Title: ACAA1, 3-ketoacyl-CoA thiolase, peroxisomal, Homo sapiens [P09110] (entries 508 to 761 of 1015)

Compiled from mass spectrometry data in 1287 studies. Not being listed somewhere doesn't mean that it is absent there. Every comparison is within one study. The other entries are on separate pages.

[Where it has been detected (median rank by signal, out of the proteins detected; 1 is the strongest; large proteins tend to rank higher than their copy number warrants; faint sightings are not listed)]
- HPNE cells: no. 2000 of 4900 (1 study)
- GP2d cells: no. 2200 of 6200 (1 study)
- A375 cells: no. 2200 of 6000 (12 studies, middle half 1500 to 2900)
- kidney tubular epithelial cells: no. 2700 of 9200 (1 study)
- B cells: no. 2000 of 4900 (2 studies, 900 to 3100)
- BT-474 cells: no. 2200 of 6100 (3 studies, 1600 to 2300)
- THP-1 cells (Homo sapiens with Mycobacterium marinum): no. 1600 of 3100 (1 study)
- colorectal adenoma: no. 2100 of 5200 (2 studies, 1100 to 3000)
- chronic lymphocytic leukemia cells: no. 1800 of 3800 (3 studies, 1600 to 2800)
- peripheral blood mononuclear cells: no. 2200 of 6100 (4 studies, 1200 to 3100)
- K562 cells: no. 2200 of 6000 (22 studies, middle half 1800 to 2700)
- HEK293A cells: no. 1900 of 4400 (1 study)
- oral squamous cell carcinoma: no. 1900 of 4600 (1 study)
- ovarian clear cell carcinoma cells: no. 2300 of 6100 (1 study)
- naive pluripotent stem cells: no. 1900 of 4300 (1 study)
- olfactory bulb: no. 1600 of 3000 (2 studies, 1000 to 2200)
- bone marrow leukemic blasts: no. 1400 of 2200 (1 study)
- SiHa cells (Homo sapiens with Human papillomavirus type 16): no. 1800 of 3900 (1 study)
- ML-2 cells: no. 2200 of 5800 (1 study)
- iPSC-derived cortical neurons: no. 2200 of 5500 (2 studies, 1300 to 3000)
- T24 cells: no. 1900 of 4400 (4 studies, 1600 to 2600)
- memory T cells: no. 2200 of 5500 (1 study)
- H1299 cells: no. 2500 of 7300 (3 studies, 2300 to 3700)
- WM-266-4 cells: no. 1400 of 2500 (1 study)
- SK-N-SH cells (Homo sapiens with West Nile virus): no. 1700 of 3200 (1 study)
- Flp-In 293 cells: no. 2600 of 7700 (1 study)
- PEER cells: no. 1700 of 3400 (1 study)
- SK-N-BE(2) cells: no. 2400 of 6800 (2 studies, 1300 to 3500)
- pancreatic cancer cell lines: no. 1700 of 3500 (1 study)
- Panc-1 cells: no. 2400 of 6600 (5 studies, 2000 to 3600)
- NIH:OVCAR-3 cells: no. 2100 of 4900 (1 study)
- MFM223 and MDA-MB-231 cells: no. 2500 of 6900 (1 study)
- MM6 cells: no. 2300 of 5900 (1 study)
- skin mast cells: no. 1600 of 2900 (1 study)
- air-liquid interface bronchial epithelial cultures (Homo sapiens with Rhinovirus C): no. 1300 of 1900 (1 study)
- platelets: no. 1800 of 3500 (4 studies, 1500 to 2000)
- teratoma: no. 1700 of 3400 (1 study)
- bone marrow plasma cells: no. 2100 of 4900 (2 studies, 970 to 3200)
- MDA-MB-231 cells: no. 2100 of 4800 (30 studies, middle half 1700 to 2300)
- 293T cells: no. 2200 of 5400 (2 studies)
- placental villi: no. 1700 of 3200 (1 study)
- NCI-H838 cells: no. 1700 of 3100 (1 study)
- tonsil: no. 1800 of 3600 (2 studies, 1300 to 2300)
- KMS-34 cells: no. 2000 of 4700 (1 study)
- MM.1S cells: no. 2300 of 5600 (8 studies, middle half 2100 to 2400)
- H1792 cells: no. 1600 of 2900 (1 study)
- aortic valve: no. 1900 of 3800 (1 study)
- KM12L4a cells: no. 2300 of 5600 (1 study)
- RPTEC/TERT1 cells: no. 1800 of 3300 (2 studies, 1500 to 2000)
- T-ALL cells: no. 2100 of 4800 (2 studies, 770 to 3400)
- iPSC-derived astrocytes (Homo sapiens with JC polyomavirus): no. 2600 of 7600 (1 study)
- T cells: no. 1900 of 3900 (6 studies, 1200 to 2300)
- iPSC-derived retinal pigment epithelium: no. 2600 of 7600 (1 study)
- BT40 cells: no. 2100 of 4600 (1 study)
- HEK293T cells: no. 2300 of 5500 (38 studies, middle half 1600 to 2600)
- anus: no. 1500 of 2600 (1 study)
- transplanted colon organoids: no. 2100 of 4700 (1 study)
- induced pluripotent stem cells: no. 2700 of 7700 (14 studies, middle half 1900 to 3400)
- SK-N-SH cells (Homo sapiens with Japanese encephalitis virus): no. 1700 of 3200 (1 study)
- stem cell-derived islets: no. 2100 of 4700 (1 study)
- HFF-1 cells (Homo sapiens with Monkeypox virus): no. 1700 of 3000 (1 study)
- skin tumor: no. 2500 of 6500 (1 study)
- GAMG cells: no. 2600 of 7000 (2 studies, 2400 to 2800)
- CD4+CCR6+ T cells: no. 2200 of 5000 (1 study)
- intracellular in epithelial cells (Pseudomonas aeruginosa with Homo sapiens): no. 2000 of 4200 (1 study)
- rectal cancer: no. 2000 of 4000 (1 study)
- pancreatic islets: no. 2400 of 5800 (2 studies, 1600 to 3100)
- fibroblasts (Homo sapiens with Murine respirovirus): no. 2700 of 7300 (1 study)
- CD8+ T cell clones: no. 1700 of 2800 (1 study)
- HEK293 cells: no. 2600 of 6800 (37 studies, middle half 2100 to 2900)
- LM2 cells: no. 2700 of 7400 (1 study)
- anterior lens capsule: no. 2300 of 5500 (1 study)
- activated CD4+ T cells: no. 1900 of 3400 (1 study)
- meninges: no. 1700 of 2800 (2 studies, 1400 to 1900)
- SeAx cells: no. 1900 of 3500 (1 study)
- BT-549 cells: no. 2400 of 5900 (4 studies, 1600 to 3400)
- naive T cells: no. 2300 of 5400 (1 study)
- pheochromocytoma cells: no. 1900 of 3600 (1 study)
- pluripotent stem cells: no. 2400 of 5600 (1 study)
- T2 cells: no. 2200 of 4700 (1 study)
- EA.hy926 cells: no. 2800 of 7900 (2 studies, 2300 to 3400)
- 143B cells: no. 2200 of 4500 (1 study)
- P12-ICHIKAWA cells: no. 1900 of 3300 (1 study)
- OCI-AML3 cells: no. 2100 of 4300 (3 studies, 1700 to 2500)
- BEAS-2B cells: no. 2300 of 5100 (2 studies, 1400 to 3200)
- cancer cell lines: no. 2700 of 6900 (2 studies, 2300 to 3100)
- IGROV1 cells: no. 2300 of 5200 (1 study)
- Capan-2 cells: no. 1600 of 2400 (3 studies, 1400 to 1700)
- umbilical vein endothelial cells: no. 2500 of 5900 (3 studies, 2000 to 2600)
- TIG-3 cells: no. 2700 of 6700 (1 study)
- urine: no. 1600 of 2300 (1 study)
- differentiated neurons: no. 1900 of 3200 (1 study)
- UPMM2 cells: no. 1800 of 3000 (1 study)
- femoral artery: no. 2000 of 3600 (1 study)
- iPSC-derived midbrain dopaminergic neurons: no. 2700 of 6800 (2 studies, 2000 to 3400)
- BeWo b30 cells: no. 2100 of 4000 (1 study)
- HSB-2 cells: no. 1900 of 3300 (1 study)
- neural progenitor cells: no. 2800 of 7300 (3 studies, 2800 to 2900)
- OVSAHO cells: no. 2300 of 5000 (1 study)
- iPSC-derived myoblasts: no. 2500 of 5700 (1 study)
- MIA PaCa-2 cells: no. 2600 of 6100 (7 studies, 2300 to 2700)
- OCI-AML2 cells: no. 2400 of 5200 (2 studies, 2300 to 2600)
- LOUCY cells: no. 2000 of 3600 (1 study)
- SUIT-2 cells: no. 1700 of 2500 (1 study)
- soleus muscle: no. 2300 of 4700 (2 studies, 990 to 3600)
- epithelium overlying fibroblastic foci: no. 1700 of 2500 (1 study)
- A549-ACE2 cells: no. 2600 of 5700 (3 studies, 2000 to 2800)
- A549-ACE2 cells (Homo sapiens with Severe acute respiratory syndrome coronavirus 2): no. 2600 of 5700 (3 studies, 2000 to 2900)
- KBM-7 cells: no. 3000 of 7500 (1 study)
- LN-229 cells: no. 1800 of 2900 (1 study)
- HPDE cells: no. 1700 of 2500 (1 study)
- SW1990 cells: no. 2900 of 7000 (1 study)
- trophoblast stem cells: no. 2500 of 5200 (2 studies, 1400 to 3600)
- KG-1a cells: no. 2700 of 6000 (1 study)
- HFFF2 cells: no. 2800 of 6700 (1 study)
- 2102Ep cells: no. 2000 of 3200 (1 study)
- placental villi (Homo sapiens with Zika virus): no. 2000 of 3200 (1 study)
- adipose tissue mast cells: no. 1900 of 3000 (1 study)
- CHLA-266 cells: no. 1800 of 2700 (1 study)
- iPSC-derived cardiomyocyte differentiation culture: no. 2300 of 4400 (1 study)
- SNU-C5 cells (Homo sapiens with Escherichia coli): no. 3300 of 9100 (1 study)
- Caki-2 cells: no. 2000 of 3300 (1 study)
- cervical squamous cell carcinoma cells: no. 2800 of 6300 (1 study)
- A2780 cells: no. 3000 of 7300 (3 studies, 920 to 3400)
- HFFF2 cells (Homo sapiens with Human betaherpesvirus 5): no. 2900 of 6800 (1 study)
- SKOV3-IP1 cells: no. 2800 of 6300 (1 study)
- A1847 cells: no. 2300 of 4400 (1 study)
- regulatory T cells: no. 2000 of 3100 (1 study)
- fibroblasts (Homo sapiens with Human betaherpesvirus 5): no. 2900 of 6900 (1 study)
- PSN1 cells: no. 3400 of 8900 (1 study)
- pancreatic stellate cells: no. 2300 of 4200 (1 study)
- brain microvascular endothelial cells: no. 2500 of 4900 (5 studies, 1200 to 2700)
- melanoma tumor: no. 1900 of 2700 (1 study)
- nasal epithelium ALI culture (Homo sapiens with Severe acute respiratory syndrome coronavirus 2): no. 2300 of 4300 (1 study)
- ACHN cells: no. 2100 of 3400 (1 study)
- iPSC-derived cardioids: no. 2400 of 4600 (1 study)
- OVCAR-8 cells: no. 2900 of 6300 (2 studies, 1900 to 3800)
- Patu-T cells: no. 1900 of 2800 (1 study)
- sperm: no. 2500 of 5000 (4 studies, 1300 to 3500)
- SCaBER cells: no. 2600 of 5400 (1 study)
- SD-1 cells: no. 2700 of 5700 (1 study)
- CaOV3 cells: no. 2600 of 5000 (1 study)
- nasal epithelium ALI culture: no. 2400 of 4300 (1 study)
- OMM2.5 cells: no. 2100 of 3400 (1 study)
- thymus: no. 2000 of 3100 (1 study)
- Ewing sarcoma cells: no. 3100 of 7300 (1 study)
- double-positive cells: no. 2800 of 5800 (1 study)
- midbrain organoids: no. 2900 of 6300 (1 study)
- OV81.2 cells: no. 3100 of 7200 (1 study)
- SNU-C5 cells: no. 3300 of 8000 (1 study)
- OE33 cells: no. 2700 of 5500 (1 study)
- KARPAS-45 cells: no. 2100 of 3400 (1 study)
- temporal cortex: no. 2600 of 4800 (2 studies, 2300 to 2800)
- Panc 10.05 cells: no. 2700 of 5500 (1 study)
- SH-SY5Y cells: no. 3200 of 7500 (11 studies, middle half 3000 to 4100)
- neural stem cells: no. 3400 of 8400 (2 studies, 2500 to 4300)
- AC16 cells: no. 3000 of 6500 (2 studies, 2900 to 3000)
- Caki-1 cells: no. 2200 of 3400 (1 study)
- NALM-6 cells: no. 3400 of 8100 (1 study)
- H226 cells: no. 2100 of 3100 (1 study)
- Merkel cell carcinoma xenograft tumor (Homo sapiens with Mus musculus): no. 3900 of 11000 (1 study)
- CD8+ CAR-T cells: no. 3000 of 6400 (1 study)
- neurons: no. 2900 of 5800 (1 study)
- neuroepithelial stem cells: no. 2200 of 3200 (1 study)
- HEL cells: no. 2800 of 5500 (1 study)
- nasal mucosa: no. 2400 of 4000 (1 study)
- CD3+ T cells: no. 2200 of 3100 (1 study)
- IMR-90 cells: no. 3400 of 7500 (1 study)
- medulloblastoma: no. 3400 of 7700 (2 studies, 2700 to 4100)
- HT-1080 cells: no. 2800 of 5000 (5 studies, 2000 to 3100)
- honeycomb cyst airway: no. 2300 of 3500 (1 study)
- Hep3B2.1-7 cells: no. 3200 of 6600 (1 study)
- UPMM3 cells: no. 2200 of 3200 (1 study)
- induced regulatory T cells: no. 2300 of 3500 (1 study)
- NCI-H1568 cells: no. 3400 of 7200 (1 study)
- iPSC-derived dopaminergic neurons: no. 3700 of 8800 (1 study)
- hESC-derived organoids: no. 3400 of 7200 (1 study)
- QBI-293 cells: no. 3400 of 7000 (1 study)
- AMO-1 cells: no. 2900 of 5300 (1 study)
- H4 neuroglioma cells: no. 2400 of 3500 (1 study)
- MKL-1 cells (Homo sapiens with Merkel cell polyomavirus): no. 2600 of 3900 (1 study)
- BE(2)-C cells: no. 3500 of 7400 (1 study)
- A431/CCKBR cells: no. 2400 of 3500 (1 study)
- RPMI-8226 cells: no. 3300 of 6200 (2 studies, 3100 to 3400)
- JeKo-1 cells: no. 3100 of 5500 (1 study)
- HEL92.1.7 cells: no. 3200 of 5800 (1 study)
- PNT1A cells: no. 3000 of 5300 (1 study)
- mesangial cells: no. 3500 of 6800 (1 study)
- H460 cells: no. 3400 of 6500 (1 study)
- BLM cells: no. 3700 of 7700 (1 study)
- H9 embryonic stem cells: no. 2900 of 4600 (1 study)
- iPSC-derived neuronal cells: no. 3800 of 7600 (1 study)
- pancreatic neuroendocrine neoplasm: no. 3600 of 7000 (1 study)
- HMy2.C1R cells: no. 3800 of 7700 (1 study)
- pelvis bone marrow: no. 3200 of 5500 (1 study)
- MEL202 R625G-DEG cells: no. 3900 of 7900 (1 study)
- SK-OV-3 cells: no. 2700 of 3900 (3 studies, 1900 to 2900)
- pluripotent stem cell-derived neurons: no. 2800 of 4100 (1 study)
- pancreatic cancer cells: no. 3500 of 6300 (3 studies, 1600 to 3600)
- Mast97 cells: no. 4200 of 8700 (1 study)
- DU145 cells: no. 3500 of 6200 (2 studies, 3300 to 3800)
- SNU-423 cells: no. 3600 of 6600 (1 study)
- HCT-15 cells: no. 3500 of 5900 (2 studies, 3100 to 3800)
- DAOY cells: no. 3500 of 5900 (2 studies, 2900 to 4100)
- SET-2 cells: no. 3500 of 5900 (1 study)
- medulloblastoma tumor: no. 4200 of 8300 (1 study)
- brain organoids (Homo sapiens with Oropouche virus): no. 3300 of 5200 (1 study)
- ES-2 cells: no. 3200 of 4800 (1 study)
- RCC4 cells: no. 3700 of 6300 (1 study)
- SK-MEL-147 cells: no. 4200 of 8000 (1 study)
- telencephalic organoids: no. 3600 of 5900 (1 study)
- embryoid bodies: no. 4000 of 7200 (1 study)
- UT-7 cells: no. 3700 of 5900 (1 study)
- synovial membrane: no. 4000 of 7000 (1 study)
- osteosarcoma cells: no. 4100 of 7100 (1 study)
- iPSC-derived midbrain progenitor cells: no. 4000 of 6700 (1 study)
- MAST109 cells: no. 4600 of 8700 (1 study)
- giant cell tumor of bone cells: no. 4300 of 7000 (1 study)
- KCNR cells: no. 4800 of 8700 (1 study)
- pleura: no. 3800 of 5500 (1 study)
- A-498 cells: no. 4400 of 7400 (1 study)
- HaCaT cells (Homo sapiens with Human alphaherpesvirus 1): no. 3900 of 5800 (1 study)
- MEG-01 cells: no. 4500 of 7300 (2 studies, 4400 to 4700)
- THP-1 macrophages (Homo sapiens with Vaccinia virus): no. 4800 of 7200 (1 study)

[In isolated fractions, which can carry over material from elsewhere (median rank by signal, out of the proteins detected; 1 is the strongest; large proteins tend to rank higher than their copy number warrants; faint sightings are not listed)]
- SK-BR-3 cells, membranes: no. 56 of 2500 (1 study)
- liver, mitochondria: no. 29 of 520 (1 study)
- liver, low-speed pellet: no. 99 of 3600 (1 study)
- retinal pigment epithelium, mitochondria-enriched fraction: no. 180 of 4100 (1 study)
- liver, microsomes: no. 210 of 3800 (1 study)
- liver, RIPA-soluble fraction: no. 170 of 2200 (1 study)
- liver, RIPA-insoluble fraction: no. 180 of 1600 (1 study)
- liver, S9 fraction: no. 140 of 850 (1 study)
- adipocytes, mitochondria: no. 230 of 2000 (1 study)
- fibroblasts, mitochondria: no. 270 of 2300 (1 study)
- Caco-2 cells, membranes: no. 330 of 2600 (1 study)
- kidney tubulointerstitium, cellular fraction: no. 320 of 2000 (1 study)
- primary hepatocytes, culture medium: no. 220 of 870 (1 study)
- glomerulus, cellular fraction: no. 350 of 2300 (1 study)
- glioblastoma cells, mitochondria-associated membranes: no. 690 of 7500 (1 study)
- kidney tubulointerstitium, extracellular matrix-enriched fraction: no. 320 of 1500 (1 study)
- K562 cells, mitochondria: no. 460 of 3100 (1 study)
- PC-3 cells, membranes: no. 570 of 4600 (1 study)
- angular gyrus, sarkosyl-insoluble fraction: no. 730 of 7500 (1 study)
- HEK293T cells, REEP5-positive ER membrane vesicles: no. 530 of 3700 (1 study)
- HEK293F cells, microsomes: no. 530 of 3500 (1 study)
- THP-1 macrophages, lipid droplets: no. 360 of 1600 (1 study)
- HepG2 cells, mitochondria: no. 390 of 1700 (1 study)
- T47D cells, mitochondria: no. 450 of 2100 (1 study)
- HEK293T cells, SEC61b-positive ER membrane vesicles: no. 450 of 1700 (1 study)
- HCT116 cells, nucleus: no. 680 of 3700 (2 studies, 540 to 820)
- U2OS cells, mitochondrial membranes: no. 700 of 3600 (1 study)
- engineered vascular tissue, ECM-enriched extract (guanidine): no. 1000 of 7800 (1 study)
- iPSC-derived cardiac fibroblast matrix, decellularized extracellular matrix: no. 900 of 5700 (1 study)
- HEK293 cells, mitochondria: no. 790 of 4200 (5 studies, 250 to 1800)